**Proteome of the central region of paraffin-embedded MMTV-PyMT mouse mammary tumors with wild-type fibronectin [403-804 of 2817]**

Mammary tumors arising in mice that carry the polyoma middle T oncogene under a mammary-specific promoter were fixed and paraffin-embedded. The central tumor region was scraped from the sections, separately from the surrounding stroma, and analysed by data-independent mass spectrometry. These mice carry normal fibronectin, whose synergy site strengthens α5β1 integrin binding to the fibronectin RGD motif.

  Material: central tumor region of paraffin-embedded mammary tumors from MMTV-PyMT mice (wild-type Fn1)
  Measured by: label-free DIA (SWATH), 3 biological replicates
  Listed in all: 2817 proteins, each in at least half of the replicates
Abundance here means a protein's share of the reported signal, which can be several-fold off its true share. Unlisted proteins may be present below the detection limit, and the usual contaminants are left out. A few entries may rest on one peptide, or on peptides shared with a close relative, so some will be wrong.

Cltc: 0.021%; Hmgb3: 0.021%; Tpm1: 0.021%; Rab7a: 0.021%; Hp1bp3: 0.02%; Wdr1: 0.02%; Kalrn: 0.02%; Ldhb: 0.02%; St13: 0.02%; Etfa: 0.02%; Prdx3: 0.02%; Rpl9: 0.02%; Arg1: 0.02%; Stip1: 0.02%; Acp1: 0.02%; Ywhab: 0.02%; Serpina3k: 0.02%; Rpl32: 0.02%; Igkc: 0.02%.
Sh3bgrl3: 0.02%; Prss33: 0.02%, found in 2 of 3; Tagln: 0.02%; Atp5pb: 0.02%; Ndufa13: 0.019%; Septin2: 0.019%; Gna13: 0.019%; Top1: 0.019%; Sap18: 0.019%; Rab14: 0.019%; Gdi2: 0.019%; Fkbp2: 0.019%; Hdgf: 0.019%; Khdrbs1: 0.019%; Snrpd2: 0.019%; Itih4: 0.019%; G3bp1: 0.018%; B2m: 0.018%; Etfb: 0.018%.
Esd: 0.018%; Gnai2: 0.018%; Fkbp3: 0.018%; Anxa1: 0.018%; Fen1: 0.018%; Dhx9: 0.018%; Eif2s1: 0.018%; Psma2: 0.018%; Phgdh: 0.018%; Ube2l3: 0.018%; Psmb6: 0.018%; Ccdc190: 0.018%; Srsf6: 0.018%; U2af2: 0.018%; Pcna: 0.018%; Elob: 0.018%; Lap3: 0.018%; Prkcsh: 0.017%; Cct5: 0.017%.
Psme3: 0.017%; Ufm1: 0.017%; Ybx1: 0.017%; Thbs1: 0.017%; Dnajc8: 0.017%; Kars1: 0.017%; Tmed10: 0.017%; Rala/Ralb: 0.017%; Hadhb: 0.017%; Cox6b1: 0.017%; Pafah1b1: 0.017%; Ces1c/Ces1d: 0.017%; Cox4i1: 0.017%; Sf1: 0.017%; Ppa1: 0.017%; Cbr1: 0.017%; Fh: 0.017%; Pafah1b3: 0.017%; Rbm3: 0.016%.
Akr1e2: 0.016%; Nasp: 0.016%; Ftl1: 0.016%; Cct6a: 0.016%; Cbx3: 0.016%; Cnpy2: 0.016%; Atp5f1e: 0.016%; Psat1: 0.016%; Serpinc1: 0.016%; Snrpa1: 0.016%; Serbp1: 0.016%; Ddx3y/Ddx3x: 0.016%; Eif4h: 0.016%; Itgb1: 0.016%; Rbmxl1: 0.016%; Ak2: 0.016%; Gc: 0.016%; Tpd52: 0.016%; Dock2: 0.016%, found in 2 of 3.
Serpina1a: 0.016%; Dynll2: 0.016%; Psma3: 0.016%; Pafah1b2: 0.016%; Ddx3x: 0.016%; Rnps1: 0.016%; Akr1b1: 0.016%; Tmed9: 0.016%; Psme2: 0.016%; Cttn: 0.015%; Ube2d3: 0.015%; S100a11: 0.015%; Rplp2: 0.015%; Syne3: 0.015%; Ywhah: 0.015%; Ephx1: 0.015%; Tubb6/Tubb3: 0.015%; Isyna1: 0.015%; Magoh/Magohb: 0.015%.
Pcnt: 0.015%, found in 2 of 3; Arpc2: 0.015%; Cyb5a: 0.015%; Rad23b: 0.015%; Grhpr: 0.015%; Otub1: 0.015%; Gpx1: 0.015%; Cct4: 0.015%; Acat1: 0.015%; Itgb6: 0.015%; Cct8: 0.015%; H2-K1: 0.015%; Anxa11: 0.015%; Akr1a1: 0.015%; Clca3a2: 0.014%; Tardbp: 0.014%; Ighg2b: 0.014%; Naxe: 0.014%; Itga6: 0.014%.
Gpi: 0.014%; Apex1: 0.014%; Septin7: 0.014%; Mapk15: 0.014%; Anxa4: 0.014%; H1-3: 0.014%; Ptbp2: 0.014%; Trim28: 0.014%; Psma6: 0.014%; Ilf2: 0.014%; Hp: 0.014%; Hsd17b10: 0.014%; Ctbp1/Ctbp2: 0.014%; Pgls: 0.014%; Ak3: 0.014%; Abracl: 0.014%; Ube2i: 0.014%; Psmd14: 0.014%; Nherf1: 0.014%.
Atic: 0.014%; Rps27l: 0.014%; Dars1: 0.014%; Hspa4: 0.014%; Psmc4: 0.014%; Cct2: 0.014%; Cox5b: 0.014%; Ctsb: 0.014%; Shmt2: 0.014%; Pak2: 0.014%; Snrpg: 0.014%; Btf3l4: 0.014%; Aprt: 0.013%; Tra2b: 0.013%; Atp1b3: 0.013%; Prxl2a: 0.013%; Tapbp: 0.013%; Cdc42: 0.013%; Cct7: 0.013%.
Rpn2: 0.013%; U2surp: 0.013%; Dhx15: 0.013%; Lasp1: 0.013%; Cct3: 0.013%; Alg13: 0.013%; Psmc3: 0.013%; Tfg: 0.013%; Fkbp1a: 0.013%; Mvp: 0.013%; Hk2/Hk1: 0.013%; Col6a2: 0.013%; Dlat: 0.013%; Ctsz: 0.013%; Sri: 0.013%; Psip1: 0.013%; Vars1: 0.013%; Rab2a: 0.013%; Mydgf: 0.013%.
Slc25a11: 0.013%; Cfdp1: 0.013%; Papln: 0.013%; Actr2: 0.013%; Acot1: 0.013%; Dld: 0.013%; Tbca: 0.013%; Ndufb6: 0.013%; Sdhb: 0.013%; Hk1: 0.013%; Lgals3bp: 0.013%; Igh: 0.012%; H2-D1: 0.012%; Efhd2: 0.012%; Ruvbl1: 0.012%; Prmt1: 0.012%; Nudt21: 0.012%; Uqcrc2: 0.012%; Ranbp1: 0.012%.
Eif2s3x: 0.012%; Cbx1: 0.012%; Vps29: 0.012%; Eif3f: 0.012%; Srm: 0.012%; Lmnb2: 0.012%; Cyb5r3: 0.012%; Tpd52l2: 0.012%; H3c1/H3c2: 0.012%; Parp1: 0.012%; Ddx21: 0.012%; Ufc1: 0.012%; Ndufa6: 0.012%; Acadl: 0.012%; Rpn1: 0.012%; Sar1a/Sar1b: 0.012%; Capza2: 0.012%; Prps2: 0.012%; Dcaf10: 0.012%, found in 2 of 3.
Nop56: 0.012%; Hnrnpr: 0.012%; Snx12: 0.012%; Rab10: 0.012%; Plin3: 0.012%; Puf60: 0.012%; Gpx4: 0.012%; Tcof1: 0.012%; Pgm1: 0.012%; Mfge8: 0.012%; Spr: 0.012%; Lsm8: 0.012%; Myh10/Myh9: 0.012%; Sars1: 0.012%; Capg: 0.012%; Rrbp1: 0.012%; Idh2: 0.012%; Atp5mk: 0.012%; Psmc5: 0.012%.
Fkbp4: 0.012%; Ewsr1: 0.012%; Nfix/Nfib: 0.012%; Prelp: 0.012%; Epcam: 0.012%; Capns1: 0.012%; Septin9: 0.012%; Lman2: 0.012%; Etf1: 0.012%; Ahsa1: 0.012%; Lsm7: 0.012%; Npc2: 0.012%; Arf5: 0.011%; Prpf19: 0.011%; Ppid: 0.011%; Gfus: 0.011%; Impa1: 0.011%; H2ac20/Hist2h2aa1: 0.011%; Cbx5: 0.011%.
Mybbp1a: 0.011%; Gsn: 0.011%; Pdha1: 0.011%; Arl1: 0.011%; Nudc: 0.011%; Pfkl: 0.011%; Ola1: 0.011%; Api5: 0.011%; Psmd3: 0.011%; Adk: 0.011%; Sh3bgrl: 0.011%; Psma5: 0.011%; Ltf: 0.011%; Uqcrfs1: 0.011%; Lsm6: 0.011%; Eif3c: 0.011%; Dnaja2: 0.011%; Iqgap1: 0.011%; Purb: 0.011%.
Sorbs2: 0.011%; Flnc: 0.011%; Dpysl2: 0.011%; Tcp1: 0.011%; Urah: 0.011%; Ca2: 0.011%; Psmd8: 0.011%; Rcc1: 0.011%; Lpcat2: 0.011%; Csrp1: 0.011%; Ddt: 0.011%; Dctn2: 0.011%; Acly: 0.011%; Col4a2: 0.01%; Glod4: 0.01%; Cat: 0.01%; Rpl39: 0.01%; Anxa7: 0.01%; Ywhaq: 0.01%.
Scp2: 0.01%; Tmod3: 0.01%; Rbm14: 0.01%; Slc25a3: 0.01%; Psmc1: 0.01%; Pdcd6: 0.01%; Nfib: 0.01%; Serpinb5: 0.01%; Stt3a: 0.01%; Ilf3: 0.01%; Ppp1r7: 0.01%; Lman1: 0.01%; Vwa5a: 0.01%; Ckmt1: 0.01%; Pcnp: 0.01%; Mlec: 0.01%; Bub3: 0.01%; Gstt2/Gstt3: 0.01%; Col6a1: 0.01%.
Pqbp1: 0.01%; Ndufs3: 0.01%; Clta: 0.01%; Hnrnpa0: 0.01%; Glrx3: 0.01%; Apoe: 0.01%; Cyc1: 0.01%; Aco1: 0.01%; Lamp1: 0.01%; Rnh1: 0.01%; Manf: 0.01%; Apmap: 0.0099%; Pdhb: 0.0099%; Dnaaf1: 0.0099%; Banf1: 0.0099%; Ap2s1: 0.0099%; Tcea1: 0.0099%; Rtn3: 0.0098%; Psmb7: 0.0098%.
Lrg1: 0.0098%; Plec: 0.0098%; Igkv7-33: 0.0098%; Nras: 0.0097%; Mapk1: 0.0097%; Nolc1: 0.0097%; Eif2s2: 0.0097%; Dek: 0.0097%; Pfdn2: 0.0097%; Ddx6: 0.0097%; Gulo: 0.0096%, found in 2 of 3; Ndufb11: 0.0096%; Echs1: 0.0096%; Sf3b3: 0.0096%; Pak1/Pak3/Pak2: 0.0096%; Fah: 0.0096%; Crip1: 0.0096%; Atp6v1a: 0.0096%; Erp44: 0.0095%.
Phf5a: 0.0095%; Abhd14b: 0.0095%; Nucb1: 0.0095%; M6pr: 0.0095%; Txndc5: 0.0095%; H2bc26/H2bu2: 0.0095%; Eif3b: 0.0095%; Ckb: 0.0094%; S100a9: 0.0094%; Thumpd1: 0.0094%; Fubp1: 0.0094%; Slc3a2: 0.0094%; Atp6v1e1: 0.0093%; Aco2: 0.0093%; Eif4a3: 0.0093%; Clca3b: 0.0093%; Sf3b2: 0.0093%; Thrap3: 0.0093%; Acin1: 0.0092%.
Ppp2cb/Ppp2ca: 0.0092%; Lsm4: 0.0091%; Dnajc3: 0.0091%; Carhsp1: 0.0091%; Snrpb2: 0.0091%; Lbr: 0.0091%; Lxn: 0.0091%; Cald1: 0.009%; Mtdh: 0.009%; Sumo1: 0.009%; Ctnna1: 0.009%; Serpinb6: 0.009%; Ssbp1: 0.009%; Psmb8: 0.0089%; Eif3a: 0.0089%; Ckap4: 0.0089%; Ero1a: 0.0089%; Hdac1/Hdac2: 0.0089%; Rhoa: 0.0089%.
Pycr2/Pycr1: 0.0089%; Sf3a1: 0.0088%; Gstm1/Gstm2/Gstm5: 0.0088%.